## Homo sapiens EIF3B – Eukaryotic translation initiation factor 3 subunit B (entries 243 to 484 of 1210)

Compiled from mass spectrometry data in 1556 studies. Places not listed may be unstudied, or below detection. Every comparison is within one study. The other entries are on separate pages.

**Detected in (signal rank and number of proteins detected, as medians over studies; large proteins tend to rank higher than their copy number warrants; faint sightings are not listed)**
- MRC-5 cells (Homo sapiens with Simian adenovirus Y25 with Severe acute respiratory syndrome coronavirus 2) [#420 of 5900 (1 study)]
- MO3.13 cells [#240 of 1800 (4 studies, 140 to 310)]
- Calu-3 cells [#480 of 7400 (2 studies, 470 to 480)]
- KARPAS-45 cells [#320 of 3400 (1 study)]
- fibroblasts [#420 of 5700 (6 studies, 310 to 790)]
- dermal microvascular endothelial cells [#460 of 6700 (2 studies, 290 to 620)]
- MV4-11 cells [#450 of 6300 (6 studies, 290 to 1100)]
- liver sinusoidal endothelial cells [#470 of 6800 (1 study)]
- KM12SM cells [#460 of 6700 (1 study)]
- colon cancer cells [#440 of 6100 (1 study)]
- cortical organoids [#400 of 4900 (4 studies, 200 to 550)]
- RPE1 cells [#320 of 3000 (5 studies, 210 to 980)]
- Ewing sarcoma cells [#490 of 7300 (1 study)]
- limbal epithelial stem cells [#370 of 4100 (1 study)]
- placental villi (Homo sapiens with Zika virus) [#320 of 3200 (1 study)]
- CD34+ bone marrow cells [#370 of 4100 (1 study)]
- SUIT-2 cells [#280 of 2300 (2 studies, 250 to 300)]
- HEK293T cells [#400 of 4700 (50 studies, middle half 270 to 500)]
- prostate tumor orthograft (Homo sapiens with Mus musculus) [#310 of 3000 (1 study)]
- KM12C cells [#470 of 6800 (1 study)]
- brain microvascular endothelial cells [#400 of 4900 (5 studies, 270 to 560)]
- HaCaT cells [#330 of 3200 (8 studies, middle half 200 to 440)]
- Burkitt lymphoma tumor [#400 of 4900 (1 study)]
- ECRF24 cells [#340 of 3300 (1 study)]
- P12-ICHIKAWA cells [#340 of 3300 (1 study)]
- iPSC-derived myoblasts [#440 of 5700 (1 study)]
- cancer-associated fibroblasts [#480 of 6700 (2 studies, 340 to 620)]
- cultured breast cell line [#490 of 6900 (1 study)]
- medulloblastoma tumor [#530 of 8300 (1 study)]
- H226 cells [#330 of 3100 (1 study)]
- LM3 cells [#430 of 5300 (1 study)]
- THP-1 cells (Homo sapiens with Semliki Forest virus) [#410 of 4900 (1 study)]
- Jurkat cells [#440 of 5600 (19 studies, middle half 340 to 600)]
- HUVEC-CS cells [#460 of 5900 (1 study)]
- pancreatic cancer cells [#470 of 6300 (3 studies, 390 to 1200)]
- memory T cells [#440 of 5500 (1 study)]
- Ramos cells [#400 of 4500 (5 studies, 290 to 900)]
- OE33 cells [#400 of 4600 (2 studies, 240 to 570)]
- KYSE-270 cells [#540 of 8300 (1 study)]
- hTERT RPE-1 cells [#510 of 7100 (3 studies, 400 to 660)]
- LOUCY cells [#360 of 3600 (1 study)]
- A549 cells (Homo sapiens with Severe acute respiratory syndrome coronavirus 2) [#380 of 4100 (4 studies, 260 to 470)]
- BxPC-3 cells [#350 of 3300 (3 studies, 340 to 350)]
- AML cells [#480 of 6000 (3 studies, 460 to 1300)]
- medulloblastoma [#540 of 7700 (2 studies, 510 to 560)]
- CD34+ hematopoietic stem/progenitor cells [#520 of 7000 (1 study)]
- BLM cells [#540 of 7700 (1 study)]
- DLD-1 cells [#380 of 3800 (9 studies, middle half 340 to 410)]
- pericytes (Homo sapiens with Human immunodeficiency virus 1 with Severe acute respiratory syndrome coronavirus 2) [#500 of 6500 (1 study)]
- HGEK-16 gingival keratinocytes [#350 of 3100 (1 study)]
- peripheral blood AML blasts [#460 of 5500 (1 study)]
- DKFZ-BT66 cells [#470 of 5700 (1 study)]
- circulating osteoprogenitor cells [#340 of 2900 (1 study)]
- EA.hy926 cells [#560 of 7900 (2 studies, 420 to 700)]
- HPAF-II cells [#330 of 2700 (3 studies, 270 to 360)]
- MOLT-16 cells [#370 of 3400 (1 study)]
- RD cells [#560 of 7700 (2 studies, 510 to 610)]
- 786-O cells [#280 of 1900 (2 studies, 200 to 360)]
- mesenchymal stem cells [#440 of 4800 (4 studies, 210 to 810)]
- A2780 cells [#550 of 7300 (3 studies, 440 to 620)]
- 143B cells [#430 of 4500 (1 study)]
- SH-SY5Y cells [#540 of 7100 (16 studies, middle half 390 to 670)]
- MEG-01 cells [#550 of 7300 (2 studies)]
- iPSC-derived neurons [#530 of 6800 (6 studies, 220 to 1500)]
- luminal progenitor cells [#490 of 5800 (1 study)]
- RPTEC/TERT1 cells [#370 of 3300 (2 studies, 340 to 410)]
- HEK293T cells (Homo sapiens with Severe acute respiratory syndrome coronavirus 2) [#470 of 5200 (1 study)]
- acute myeloid leukemia cells [#420 of 4300 (1 study)]
- ChiPS4 cells [#400 of 3900 (1 study)]
- LNCaP AI cells [#530 of 6700 (1 study)]
- Caki-2 cells [#300 of 2100 (2 studies, 260 to 330)]
- NCM460 cells [#240 of 1300 (1 study)]
- lentoid bodies [#610 of 8700 (1 study)]
- RCC4 cells [#520 of 6300 (1 study)]
- JHOC-5 cells [#540 of 6900 (2 studies, 480 to 600)]
- prostate cancer cells [#550 of 7100 (3 studies, 530 to 790)]
- Hs 578T cells [#490 of 5600 (2 studies, 140 to 840)]
- peripheral blood leukocytes [#420 of 4100 (1 study)]
- RS4;11 cells [#500 of 5800 (1 study)]
- ME-1 cells [#500 of 5800 (1 study)]
- NT2 cells [#520 of 6100 (2 studies, 420 to 610)]
- ES-2 cells [#460 of 4800 (1 study)]
- SK-N-SH cells (Homo sapiens with Japanese encephalitis virus) [#370 of 3200 (1 study)]
- HGEK-16 gingival keratinocytes (Homo sapiens with Aggregatibacter aphrophilus) [#380 of 3300 (1 study)]
- 92-1 cells [#360 of 2900 (1 study)]
- HepG2 cells [#510 of 6000 (20 studies, middle half 340 to 610)]
- MOLM-13 cells [#460 of 4800 (4 studies, 61 to 1300)]
- cultured adipocytes [#510 of 6000 (1 study)]
- EGI-1 cells [#500 of 5800 (1 study)]
- SK-MEL-2 cells [#540 of 6600 (1 study)]
- A549-ACE2 cells (Homo sapiens with Severe acute respiratory syndrome-related coronavirus) [#500 of 5700 (1 study)]
- epidermis of skin equivalent [#400 of 3700 (1 study)]
- WaGa cells (Homo sapiens with Merkel cell polyomavirus) [#430 of 4200 (1 study)]
- HSB-2 cells [#390 of 3300 (1 study)]
- MOLT-4 cells [#500 of 5600 (2 studies, 400 to 600)]
- 22Rv1 cells [#480 of 5100 (9 studies, middle half 350 to 630)]
- UPMM3 cells [#380 of 3200 (1 study)]
- pleura [#500 of 5500 (1 study)]
- NCI-H2030 cells [#500 of 5600 (2 studies, 480 to 530)]
- BT12 cells [#330 of 2400 (1 study)]
- pancreatic duct-like organoids [#480 of 5200 (2 studies, 420 to 550)]
- CHLA-266 cells [#350 of 2700 (1 study)]
- neuroblastoma cells [#350 of 2700 (2 studies, 280 to 420)]
- bone marrow stromal stem cells [#410 of 3700 (1 study)]
- CD4+ CAR-T cells [#490 of 5100 (1 study)]
- iPSC-derived cardiac cells [#560 of 6800 (1 study)]
- HPAC cells [#340 of 2400 (3 studies, 330 to 440)]
- NCI-H292 cells [#310 of 2000 (1 study)]
- peripheral blood leukemia cells [#520 of 5600 (3 studies, 460 to 520)]
- Panc 10.05 cells [#510 of 5500 (1 study)]
- bronchial epithelial cells (Homo sapiens with Severe acute respiratory syndrome-related coronavirus) [#510 of 5400 (1 study)]
- hESC-derived organoids [#580 of 7200 (1 study)]
- iPSC-derived astrocytes (Homo sapiens with JC polyomavirus) [#600 of 7600 (1 study)]
- BT-20 cells [#540 of 6000 (2 studies, 360 to 720)]
- colorectal cancer organoids [#470 of 4600 (4 studies, 240 to 850)]
- activated CD4+ T cells [#410 of 3400 (1 study)]
- Hs 766T cells [#340 of 2400 (2 studies, 320 to 360)]
- pericytes (Homo sapiens with Severe acute respiratory syndrome coronavirus 2) [#560 of 6500 (1 study)]
- MNT-1 cells [#530 of 5800 (2 studies, 380 to 680)]
- peripheral blood mononuclear cells [#540 of 5900 (5 studies, 370 to 1300)]
- HMy2.C1R cells [#610 of 7700 (1 study)]
- 451Lu cells [#440 of 4000 (1 study)]
- lung adenocarcinoma cells [#530 of 5600 (3 studies, 240 to 640)]
- cholangiocytes [#610 of 7500 (1 study)]
- LPS141 cells [#580 of 6600 (1 study)]
- bronchial epithelial cells [#430 of 3600 (2 studies, 360 to 500)]
- iPSC-derived neural cells [#650 of 8300 (1 study)]
- C1R cells [#340 of 2200 (1 study)]
- BT40 cells [#490 of 4600 (1 study)]
- lung tumor [#500 of 4700 (5 studies, 340 to 1200)]
- naive T cells [#530 of 5400 (1 study)]
- HGEK-16 gingival keratinocytes (Homo sapiens with Aggregatibacter aphrophilus with Aggregatibacter actinomycetemcomitans) [#420 of 3300 (1 study)]
- T cells [#440 of 3700 (7 studies, 330 to 580)]
- bronchial epithelial cells (Homo sapiens with Severe acute respiratory syndrome coronavirus 2) [#530 of 5400 (1 study)]
- myoblasts [#370 of 2700 (2 studies, 280 to 460)]
- pancreatic neuroendocrine neoplasm [#600 of 7000 (1 study)]
- SK-N-SH cells (Homo sapiens with West Nile virus) [#410 of 3200 (1 study)]
- SK-N-BE(2)-C cells [#500 of 4700 (1 study)]
- NCI-H929 cells [#680 of 8500 (1 study)]
- PeTa cells [#440 of 3700 (1 study)]
- head and neck squamous cell carcinoma tumor [#700 of 9200 (1 study)]
- synovial membrane [#620 of 7000 (1 study)]
- T47D cells [#480 of 4300 (8 studies, middle half 360 to 640)]
- HUVEC [#580 of 6000 (7 studies, 330 to 850)]
- NCI-H23 cells [#550 of 5400 (2 studies, 370 to 720)]
- THP-1 cells [#500 of 4400 (20 studies, middle half 350 to 630)]
- OCI cells [#400 of 2900 (1 study)]
- A375R cells [#560 of 5600 (1 study)]
- epithelial cells [#400 of 2900 (1 study)]
- valve interstitial cells [#650 of 7600 (1 study)]
- SK-BR-3 cells [#560 of 5600 (3 studies, 310 to 910)]
- BT-549 cells [#580 of 5900 (4 studies, 220 to 1000)]
- SUP-T1 cells [#390 of 2700 (2 studies, 280 to 500)]
- WI-38 cells [#380 of 2500 (1 study)]
- hCMEC/D3 cells [#560 of 5500 (2 studies, 520 to 600)]
- SK-N-SH cells [#440 of 3300 (1 study)]
- UPMM2 cells [#410 of 3000 (1 study)]
- intestinal organoid monolayers (Homo sapiens with microbial community) [#600 of 6300 (1 study)]
- skin fibroblasts [#480 of 3900 (10 studies, middle half 410 to 550)]
- H460 cells [#530 of 4800 (2 studies, 360 to 700)]
- HD-MB03 cells [#500 of 4300 (2 studies, 460 to 540)]
- iPSC-derived endothelial cells [#630 of 6700 (1 study)]
- pluripotent stem cells [#580 of 5600 (1 study)]
- AGS cells [#560 of 5300 (3 studies, 520 to 580)]
- breast cell lines [#370 of 2300 (1 study)]
- H441 cells [#670 of 7600 (3 studies, 630 to 1200)]
- telencephalic organoids [#590 of 5900 (1 study)]
- iris [#410 of 2800 (1 study)]
- MCF10A cells [#460 of 3400 (11 studies, middle half 390 to 890)]
- CD8+ CAR-T cells [#630 of 6400 (1 study)]
- N/TERT-1 keratinocytes [#660 of 6900 (1 study)]
- HFF-1 cells (Homo sapiens with Human betaherpesvirus 5) [#570 of 5100 (1 study)]
- aortic smooth muscle cells [#580 of 5300 (1 study)]
- SK-HEP-1 cells [#480 of 3600 (1 study)]
- BE(2)-C cells [#590 of 5400 (2 studies, 420 to 760)]
- OVCAR-8 cells [#620 of 6000 (3 studies, 260 to 680)]
- hTERT-BJ-5ta fibroblasts [#390 of 2300 (1 study)]
- LP-1 cells [#730 of 8100 (1 study)]
- AC16 cells [#650 of 6500 (2 studies, 470 to 840)]
- LNCaP-abl cells [#350 of 1900 (1 study)]
- differentiated neural progenitor cells [#630 of 5900 (1 study)]
- OCI-AML3 cells [#520 of 4100 (3 studies, 380 to 1500)]
- MKL-1 cells (Homo sapiens with Merkel cell polyomavirus) [#510 of 3900 (1 study)]
- Capan-2 cells [#400 of 2400 (3 studies, 330 to 420)]
- PANC-1 and stellate cell co-culture [#380 of 2200 (1 study)]
- ovarian tumor [#710 of 7300 (3 studies, 690 to 1200)]
- SK-MEL-147 cells [#740 of 8000 (1 study)]
- lung microvascular endothelial cells [#560 of 4600 (1 study)]
- iPSC-derived podocytes [#480 of 3400 (1 study)]
- melanoma [#710 of 7300 (3 studies, 400 to 1100)]
- HGEK-16 gingival keratinocytes (Homo sapiens with Aggregatibacter actinomycetemcomitans) [#480 of 3300 (1 study)]
- MM.1S cells [#630 of 5600 (8 studies, middle half 400 to 760)]
- SEM cells [#750 of 8100 (1 study)]
- aortic endothelial cells [#660 of 6100 (2 studies, 450 to 870)]
- BPH1 cells [#340 of 1600 (1 study)]
- astrocytes (Homo sapiens with Severe acute respiratory syndrome coronavirus 2) [#630 of 5600 (1 study)]
- trophectoderm stem cells [#470 of 3000 (1 study)]
- foreskin fibroblasts [#460 of 3000 (3 studies, 420 to 850)]
- MDA-MB-415 cells [#540 of 4000 (1 study)]
- H1975 cells [#470 of 3000 (1 study)]
- C-33 A cells [#320 of 1400 (1 study)]
- kidney tubulointerstitium [#700 of 6800 (1 study)]
- HFF-1 cells [#580 of 4700 (4 studies, 390 to 740)]
- ACH-3P cells [#440 of 2600 (1 study)]
- OMM2.5 cells [#500 of 3400 (1 study)]
- H292 cells [#350 of 1700 (1 study)]
- RPMI-8226 cells [#600 of 4900 (3 studies, 260 to 670)]
- Ishikawa cells [#630 of 5400 (2 studies, 370 to 880)]
- myoblasts (Homo sapiens with Zika virus) [#490 of 3300 (1 study)]
- astrocytes [#540 of 4000 (3 studies, 450 to 560)]
- CD8+ T cell clones [#460 of 2800 (1 study)]
- brain endothelial cells [#800 of 8500 (1 study)]
- Huh-7 Lunet cells [#450 of 2700 (1 study)]
- cerebral organoids [#640 of 5400 (9 studies, middle half 490 to 830)]
- keratinocytes [#560 of 4100 (6 studies, 160 to 760)]
- bone marrow leukemic blasts [#420 of 2200 (1 study)]
- ventricular zone [#450 of 2600 (1 study)]
- glioblastoma stem cells [#480 of 2900 (2 studies, 220 to 740)]
- CFPAC-1 cells [#420 of 2200 (2 studies, 400 to 440)]
- iPSC-derived cardiomyocytes [#610 of 4600 (8 studies, middle half 510 to 650)]
- astrocytes (Homo sapiens with Human immunodeficiency virus 1 with Severe acute respiratory syndrome coronavirus 2) [#670 of 5600 (1 study)]
- MUTZ-3 cells [#580 of 4200 (1 study)]
- exocrine pancreas [#680 of 5800 (2 studies, 650 to 720)]
- MDA-MB-435 cells [#400 of 2000 (1 study)]
- neural progenitor cells [#680 of 5700 (5 studies, 310 to 700)]
- meibomian gland carcinoma cells [#550 of 3800 (1 study)]
- DAOY cells [#700 of 5900 (2 studies, 260 to 1100)]
- OPM-2 cells [#820 of 8100 (1 study)]
- induced regulatory T cells [#540 of 3500 (1 study)]
- naive B cells [#520 of 3300 (2 studies, 470 to 580)]
- ABC-1 cells [#530 of 3300 (1 study)]
- monocytes (Homo sapiens with Zika virus) [#490 of 2800 (1 study)]
- thymus [#500 of 3100 (1 study)]
- iPSC-derived cortical neurons [#680 of 5500 (2 studies, 450 to 900)]
- 1411H cells [#420 of 2100 (1 study)]
- choroid plexus organoids [#730 of 6300 (1 study)]
- AML blasts [#700 of 5800 (2 studies, 490 to 910)]
- patient-derived tumoroids [#760 of 6600 (1 study)]
- iPSC-derived retinal pigment epithelium [#820 of 7600 (1 study)]
- SK-N-SH cells (Homo sapiens with Severe acute respiratory syndrome coronavirus 2) [#640 of 4600 (1 study)]
- induced hepatocytes [#720 of 5900 (1 study)]
- BEAS-2B cells [#480 of 2500 (3 studies, 300 to 930)]